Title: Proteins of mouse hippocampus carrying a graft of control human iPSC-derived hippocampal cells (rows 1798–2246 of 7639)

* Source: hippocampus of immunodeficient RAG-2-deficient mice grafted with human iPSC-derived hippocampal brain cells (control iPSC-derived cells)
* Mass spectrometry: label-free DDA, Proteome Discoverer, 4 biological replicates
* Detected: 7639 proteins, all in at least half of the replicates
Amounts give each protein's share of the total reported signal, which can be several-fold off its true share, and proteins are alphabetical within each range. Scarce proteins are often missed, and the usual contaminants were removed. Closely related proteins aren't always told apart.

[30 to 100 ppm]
* AAK1 from Homo sapiens
* AASDHPPT from Homo sapiens
* ABCB6 from Homo sapiens
* ABCD3 from Homo sapiens
* ABRACL from Homo sapiens
* ACAA1 from Homo sapiens
* Acly from Mus musculus
* Acot13 from Mus musculus
* ACOT13 from Homo sapiens
* Acsbg1 from Mus musculus
* Actr1b from Mus musculus
* Actr3b from Mus musculus
* Adam23 from Mus musculus
* ADAR from Homo sapiens
* ADGRL1 from Homo sapiens
* ADO from Homo sapiens
* Adsl from Mus musculus
* ADSS2 from Homo sapiens
* Agap3 from Mus musculus
* AGFG1 from Homo sapiens
* AHNAK2 from Homo sapiens
* AIMP1 from Homo sapiens
* AK2 from Homo sapiens
* AKR1C2 from Homo sapiens
* AKR7A2 from Homo sapiens
* Akt3 from Mus musculus
* ALDH18A1 from Homo sapiens
* Aldh1a1 from Mus musculus
* ALDH3A2 from Homo sapiens
* Aldh7a1 from Mus musculus
* Amph from Mus musculus
* AP3M1 from Homo sapiens
* AP3M2 from Homo sapiens
* API5 from Homo sapiens
* ARFGAP1 from Homo sapiens
* ARHGAP21 from Homo sapiens
* ARHGAP23 from Homo sapiens
* ARHGEF6 from Homo sapiens
* ARL6IP5 from Homo sapiens
* Arl8b from Mus musculus
* ARMC1 from Homo sapiens
* Arpc1a from Mus musculus
* ARPC3 from Homo sapiens
* Arpc5l from Mus musculus
* ARRB1 from Homo sapiens
* ASNS from Homo sapiens
* ASRGL1 from Homo sapiens
* Atad1 from Mus musculus
* Atcay from Mus musculus
* ATG3 from Homo sapiens
* ATL1 from Homo sapiens
* ATOX1 from Homo sapiens
* Atp1a3 from Mus musculus
* Atp1b2 from Mus musculus
* ATP2A2 from Homo sapiens
* Atp2b1 from Mus musculus
* ATP5F1EP2 from Homo sapiens
* Atp5if1 from Mus musculus
* Atp5me from Mus musculus
* ATP6V0C from Homo sapiens
* Atp6v0c from Mus musculus
* Atp6v1b2 from Mus musculus
* ATP6V1G1 from Homo sapiens
* ATP9A from Homo sapiens
* ATXN2L from Homo sapiens
* Bag6 from Mus musculus
* Bcas1 from Mus musculus
* BCS1L from Homo sapiens
* BZW2 from Homo sapiens
* C4b from Mus musculus
* Camk1d from Mus musculus
* CAMK2B from Homo sapiens
* CAMLG from Homo sapiens
* CAMSAP1 from Homo sapiens
* CAPZA2 from Homo sapiens
* CBX3 from Homo sapiens
* CCDC88A from Homo sapiens
* CCS from Homo sapiens
* Cct2 from Mus musculus
* CDV3 from Homo sapiens
* Cenpv from Mus musculus
* CHCHD6 from Homo sapiens
* Cirbp from Mus musculus
* CNOT1 from Homo sapiens
* CNPY2 from Homo sapiens
* CNR1 from Homo sapiens
* Cntfr from Mus musculus
* CNTNAP2 from Homo sapiens
* COL3A1 from Homo sapiens
* COL4A1 from Homo sapiens
* COPS7A from Homo sapiens
* Cops8 from Mus musculus
* Coro1a from Mus musculus
* CORO7 from Homo sapiens
* Cotl1 from Mus musculus
* COX7A2L from Homo sapiens
* COX7B from Homo sapiens
* Cp from Mus musculus
* Cplx2 from Mus musculus
* Cpne4 from Mus musculus
* CRACD from Homo sapiens
* CRYZL1 from Homo sapiens
* CSNK2A2 from Homo sapiens
* CTPS1 from Homo sapiens
* CTPS2 from Homo sapiens
* CUL2 from Homo sapiens
* Cyb5b from Mus musculus
* CYB5B from Homo sapiens
* DAG1 from Homo sapiens
* DBT from Homo sapiens
* DCN from Homo sapiens
* DCTN4 from Homo sapiens
* Ddt from Mus musculus
* DDT from Homo sapiens
* DDX19A from Homo sapiens
* Dhrs1 from Mus musculus
* DHX30 from Homo sapiens
* DIP2C from Homo sapiens
* DLGAP4 from Homo sapiens
* Dlst from Mus musculus
* DMD from Homo sapiens
* DMXL2 from Homo sapiens
* DNAJB1 from Homo sapiens
* DNM2 from Homo sapiens
* Dock4 from Mus musculus
* DPP3 from Homo sapiens
* Dpysl3 from Mus musculus
* Dpysl4 from Mus musculus
* DST from Homo sapiens
* Dync1h1 from Mus musculus
* DYNLT3 from Homo sapiens
* EFR3B from Homo sapiens
* Eif1ax from Mus musculus
* EIF2A from Homo sapiens
* EIF2S2 from Homo sapiens
* EIF3D from Homo sapiens
* Eif3e from Mus musculus
* ENSA from Homo sapiens
* EPB41L2 from Homo sapiens
* EPHA5 from Homo sapiens
* Ephx1 from Mus musculus
* EPM2AIP1 from Homo sapiens
* EPN1 from Homo sapiens
* ERGIC1 from Homo sapiens
* Esd from Mus musculus
* ETHE1 from Homo sapiens
* EXOC3 from Homo sapiens
* EXOC4 from Homo sapiens
* Exoc8 from Mus musculus
* Fahd1 from Mus musculus
* Fahd2a from Mus musculus
* FAHD2A from Homo sapiens
* FAM3C from Homo sapiens
* Fbxo2 from Mus musculus
* FLII from Homo sapiens
* FMNL2 from Homo sapiens
* FRMD4A from Homo sapiens
* FUNDC2 from Homo sapiens
* GABBR2 from Homo sapiens
* GAPVD1 from Homo sapiens
* GAS7 from Homo sapiens
* GATM from Homo sapiens
* GBA1 from Homo sapiens
* Gc from Mus musculus
* GCSH from Homo sapiens
* GDPD1 from Homo sapiens
* GLO1 from Homo sapiens
* GMPPB from Homo sapiens
* GMPS from Homo sapiens
* Gnai3 from Mus musculus
* Gng12 from Mus musculus
* GNPDA1 from Homo sapiens
* GPC1 from Homo sapiens
* Gpd2 from Mus musculus
* GPSM1 from Homo sapiens
* GPX4 from Homo sapiens
* GRIA3 from Homo sapiens
* Grin1 from Mus musculus
* Grin2b from Mus musculus
* Gsk3a from Mus musculus
* GSPT2 from Homo sapiens
* GUCY1A2 from Homo sapiens
* Gucy1b1 from Mus musculus
* H1-4 from Mus musculus
* H2AC21 from Homo sapiens
* Hadha from Mus musculus
* HCFC1 from Homo sapiens
* HDGFL2 from Homo sapiens
* Hebp1 from Mus musculus
* HEBP1 from Homo sapiens
* HEPACAM from Homo sapiens
* Hexb from Mus musculus
* HIP1 from Homo sapiens
* HMOX2 from Homo sapiens
* HNMT from Homo sapiens
* HNRNPAB from Homo sapiens
* HNRNPC from Homo sapiens
* HPCAL1 from Homo sapiens
* Hspa4 from Mus musculus
* HSPG2 from Homo sapiens
* IAH1 from Homo sapiens
* IGBP1 from Homo sapiens
* IGSF21 from Homo sapiens
* Ipo5 from Mus musculus
* IQGAP1 from Homo sapiens
* IST1 from Homo sapiens
* ITPA from Homo sapiens
* Ivd from Mus musculus
* KATNB1 from Homo sapiens
* KCTD16 from Homo sapiens
* KIT from Homo sapiens
* KLC2 from Homo sapiens
* KPNA6 from Homo sapiens
* KRAS from Homo sapiens
* Lamb2 from Mus musculus
* Lamc1 from Mus musculus
* LCMT1 from Homo sapiens
* Letm1 from Mus musculus
* LGALS3 from Homo sapiens
* LGALSL from Homo sapiens
* Lin7c from Mus musculus
* Lman2 from Mus musculus
* Lta4h from Mus musculus
* LUC7L2 from Homo sapiens
* LYPLA1 from Homo sapiens
* MACROD2 from Homo sapiens
* MACROH2A2 from Homo sapiens
* MAP4K4 from Homo sapiens
* MAP7D1 from Homo sapiens
* MAPK10 from Homo sapiens
* MAPK8IP3 from Homo sapiens
* MARK2 from Homo sapiens
* MAST4 from Homo sapiens
* MAT2B from Homo sapiens
* Mff from Mus musculus
* MFN2 from Homo sapiens
* MGLL from Homo sapiens
* Mgll from Mus musculus
* MICAL3 from Homo sapiens
* MICOS13 from Homo sapiens
* MLEC from Homo sapiens
* MMUT from Homo sapiens
* MPST from Homo sapiens
* MTARC2 from Homo sapiens
* Mtch2 from Mus musculus
* MTPN from Homo sapiens
* Myef2 from Mus musculus
* NAE1 from Homo sapiens
* NCK2 from Homo sapiens
* Nckap1 from Mus musculus
* NCOA7 from Homo sapiens
* Ndufa11 from Mus musculus
* NDUFA11 from Homo sapiens
* Ndufa2 from Mus musculus
* NDUFA3 from Homo sapiens
* NDUFB4 from Homo sapiens
* NDUFB5 from Homo sapiens
* NDUFB7 from Homo sapiens
* Ndufb7 from Mus musculus
* Ndufb9 from Mus musculus
* Ndufs3 from Mus musculus
* NDUFS4 from Homo sapiens
* Ndufs6 from Mus musculus
* NDUFS7 from Homo sapiens
* NFIX from Homo sapiens
* NFS1 from Homo sapiens
* NME3 from Homo sapiens
* Nmt1 from Mus musculus
* NOP56 from Homo sapiens
* NOVA1 from Homo sapiens
* NPLOC4 from Homo sapiens
* Nptx1 from Mus musculus
* NRGN from Homo sapiens
* Nrgn from Mus musculus
* NUMA1 from Homo sapiens
* OCIAD2 from Homo sapiens
* Olfm1 from Mus musculus
* OSBPL1A from Homo sapiens
* OSBPL8 from Homo sapiens
* Oxct1 from Mus musculus
* Pacsin2 from Mus musculus
* PAIP1 from Homo sapiens
* PANK4 from Homo sapiens
* Pcca from Mus musculus
* PCCB from Homo sapiens
* PCYOX1 from Homo sapiens
* PCYOX1L from Homo sapiens
* PDAP1 from Homo sapiens
* PDCD5 from Homo sapiens
* Pdhx from Mus musculus
* PEX5L from Homo sapiens
* PGM2 from Homo sapiens
* Pgm2l1 from Mus musculus
* PHPT1 from Homo sapiens
* Picalm from Mus musculus
* PITPNC1 from Homo sapiens
* PITPNM1 from Homo sapiens
* PLCB1 from Homo sapiens
* PLCL2 from Homo sapiens
* PLCXD3 from Homo sapiens
* PLD3 from Homo sapiens
* PLEKHO1 from Homo sapiens
* Plpp3 from Mus musculus
* PLPPR3 from Homo sapiens
* PLXNC1 from Homo sapiens
* PMPCA from Homo sapiens
* PMPCB from Homo sapiens
* PNP from Homo sapiens
* PPA2 from Homo sapiens
* PPEF1 from Homo sapiens
* PPIF from Homo sapiens
* PPM1B from Homo sapiens
* PPM1H from Homo sapiens
* PPP1R12A from Homo sapiens
* Ppp3r1 from Mus musculus
* PPP5C from Homo sapiens
* Ppp6c from Mus musculus
* Prdx3 from Mus musculus
* PRKCG from Homo sapiens
* Prnp from Mus musculus
* PRR36 from Homo sapiens
* PRRC2C from Homo sapiens
* Prxl2a from Mus musculus
* PRXL2A from Homo sapiens
* Psat1 from Mus musculus
* Psmd14 from Mus musculus
* PSPC1 from Homo sapiens
* PTBP1 from Homo sapiens
* Ptgr2 from Mus musculus
* PTMS from Homo sapiens
* PTPRA from Homo sapiens
* QARS1 from Homo sapiens
* RAB21 from Homo sapiens
* Rab3b from Mus musculus
* RAB3GAP1 from Homo sapiens
* RAB3GAP2 from Homo sapiens
* RAB5C from Homo sapiens
* RABEP1 from Homo sapiens
* RBM4 from Homo sapiens
* RCN1 from Homo sapiens
* RDH11 from Homo sapiens
* RFTN1 from Homo sapiens
* ROBO2 from Homo sapiens
* RPL13A from Homo sapiens
* RPL29 from Homo sapiens
* RPL36 from Homo sapiens
* Rpl36a from Mus musculus
* Rpl38 from Mus musculus
* RPLP2 from Homo sapiens
* Rps24 from Mus musculus
* RUFY3 from Homo sapiens
* Ryr2 from Mus musculus
* Sacm1l from Mus musculus
* SARNP from Homo sapiens
* Scai from Mus musculus
* SCP2 from Homo sapiens
* Scrn1 from Mus musculus
* SDHC from Homo sapiens
* SEC24C from Homo sapiens
* SEC62 from Homo sapiens
* Serpinc1 from Mus musculus
* Sestd1 from Mus musculus
* SF3A1 from Homo sapiens
* SGTB from Homo sapiens
* Shank2 from Mus musculus
* SLC1A4 from Homo sapiens
* Slc25a25 from Mus musculus
* Slc2a1 from Mus musculus
* Slc2a3 from Mus musculus
* SLC2A3 from Homo sapiens
* Slc32a1 from Mus musculus
* SLC44A2 from Homo sapiens
* SLC6A11 from Homo sapiens
* Slc8a1 from Mus musculus
* SLC9A6 from Homo sapiens
* SMARCC2 from Homo sapiens
* SNPH from Homo sapiens
* SNRPA from Homo sapiens
* Snrpd2 from Mus musculus
* Snrpd3 from Mus musculus
* SNX1 from Homo sapiens
* Snx2 from Mus musculus
* SORBS1 from Homo sapiens
* Spr from Mus musculus
* SPTBN4 from Homo sapiens
* SRM from Homo sapiens
* SRP14 from Homo sapiens
* SRP68 from Homo sapiens
* SRP72 from Homo sapiens
* Srr from Mus musculus
* SRRT from Homo sapiens
* STAM from Homo sapiens
* Stmn2 from Mus musculus
* STOML2 from Homo sapiens
* Strn from Mus musculus
* STRN4 from Homo sapiens
* STXBP5 from Homo sapiens
* SUGP2 from Homo sapiens
* Sult4a1 from Mus musculus
* SV2B from Homo sapiens
* SYN3 from Homo sapiens
* SYT12 from Homo sapiens
* TACC2 from Homo sapiens
* TAGLN3 from Homo sapiens
* Taldo1 from Mus musculus
* TAOK1 from Homo sapiens
* TBC1D9B from Homo sapiens
* Tbcb from Mus musculus
* TBCC from Homo sapiens
* TCF25 from Homo sapiens
* Tecr from Mus musculus
* TFAM from Homo sapiens
* TFG from Homo sapiens
* TFRC from Homo sapiens
* THOP1 from Homo sapiens
* THRAP3 from Homo sapiens
* TJP1 from Homo sapiens
* TMED2 from Homo sapiens
* TMEM33 from Homo sapiens
* TMPO from Homo sapiens
* TNIK from Homo sapiens
* TNPO3 from Homo sapiens
* TOM1L2 from Homo sapiens
* TPD52L2 from Homo sapiens
* TPPP3 from Homo sapiens
* Trp53i11 from Mus musculus
* TSN from Homo sapiens
* Tst from Mus musculus
* TTLL12 from Homo sapiens
* Tuba8 from Mus musculus
* TWF1 from Homo sapiens
* Uba3 from Mus musculus
* Ube2d3 from Mus musculus
* Ube2i from Mus musculus
* UBE3A from Homo sapiens
* Uqcr10 from Mus musculus
* VAC14 from Homo sapiens
* VPS13A from Homo sapiens
* Vps26a from Mus musculus
* VPS33B from Homo sapiens
* Vps4a from Mus musculus
* VPS50 from Homo sapiens
* Vps51 from Mus musculus
* VWA5A from Homo sapiens
* WASL from Homo sapiens
* Wdr13 from Mus musculus
* Wdr48 from Mus musculus
* WDR7 from Homo sapiens
* ZNF428 from Homo sapiens